== spoVG Putative septation protein SpoVG, Staphylococcus aureus ==

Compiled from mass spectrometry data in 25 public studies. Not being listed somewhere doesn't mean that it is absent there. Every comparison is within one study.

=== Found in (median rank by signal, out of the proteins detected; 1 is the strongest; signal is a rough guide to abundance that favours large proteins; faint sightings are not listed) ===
  cultured cells: #280 of 1300 (21 studies, middle half 240 to 320)

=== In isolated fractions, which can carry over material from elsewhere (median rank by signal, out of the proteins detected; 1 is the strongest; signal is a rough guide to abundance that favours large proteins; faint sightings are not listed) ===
  cultured cells, culture medium: #220 of 950 (2 studies, 140 to 290)
  cultured cells, cytoplasm: #210 of 730 (1 study)

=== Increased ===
  nanopillar surface NW-850-5 vs smooth titanium control surface [Staphylococcus aureus Newman cells recovered from titanium discs after 24 h]: 1.5x (n=3)
  crizotinib (0.5x MIC, 2 h) vs untreated [S. aureus Newman cultured in TSB]: 2.9x (n=3)
  16 h vs 3 h of growth [cells of Staphylococcus aureus USA300 LAC grown in TSB]: 2.3x (n=4)
  16 h vs 3 h of growth [secreted proteins from Staphylococcus aureus USA300 LAC cultures grown in TSB]: 3.3x (n=4)

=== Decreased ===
  pooled human serum (2 h) vs RPMI 1640 medium (2 h) [Staphylococcus aureus strain BPH2760 cultured cells]: 1.5x (n=6)
  ciprofloxacin-resistant vs ciprofloxacin-sensitive strain, both in TSB medium [ciprofloxacin-resistant Staphylococcus aureus (strain NCTC 8325 background) vs ciprofloxacin-sensitive Staphylococcus aureus (strain NCTC 8325 background)]: 1.5x (n=3)
  monensin-resistant mutant 1 vs susceptible parent strain [Staphylococcus aureus USA300 JE2 strains grown in Mueller-Hinton broth]: 1.5x (n=2)
  monensin-resistant mutant 2 vs susceptible parent strain [Staphylococcus aureus USA300 JE2 strains grown in Mueller-Hinton broth]: 3.7x (n=2)
  monensin-resistant mutant 3 vs susceptible parent strain [Staphylococcus aureus USA300 JE2 strains grown in Mueller-Hinton broth]: 1.6x (n=2)
  monensin-resistant mutant 4 vs susceptible parent strain [Staphylococcus aureus USA300 JE2 strains grown in Mueller-Hinton broth]: 3.8x (n=2)
  3.13 µM I16 vs DMSO, exponential phase [Staphylococcus aureus NCTC 8325 cultures in exponential growth phase]: 1.5x (n=3)
  3.13 µM I16 vs DMSO, stationary phase [Staphylococcus aureus NCTC 8325 cultures in stationary growth phase]: 2.1x (n=3)
  500 µM 2,2-dipyridyl (6 h) vs untreated [Staphylococcus aureus USA300 LAC wild-type cells grown in TSB]: 1.8x (n=3)
  cefazolin (16 µg/mL) vs untreated [Staphylococcus aureus USA300 JE2 cultures in BHI broth]: 2.4x (n=3)
  growth on bovine serum vs growth on BHI [Staphylococcus aureus JE2 (MRSA) cultures grown on agar]: 2.2x (n=5)
  growth in milk vs growth on BHI [Staphylococcus aureus JE2 (MRSA) cultures grown on agar]: 3.7x (n=5)
  growth in milk vs growth on bovine serum [Staphylococcus aureus JE2 (MRSA) cultures grown on agar]: 1.5x (n=5)

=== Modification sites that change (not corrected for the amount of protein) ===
  S66 phosphorylation (Q2G0S5): stp deletion vs wild type [Staphylococcus aureus cultures exposed to acidic DMEM]: 2x lower (n=4)
  S66 phosphorylation (Q2G0S5): acidic pH 5.5 vs pH 7.4, wild type [Staphylococcus aureus NCTC 8325 cells]: 4.4x lower (n=4)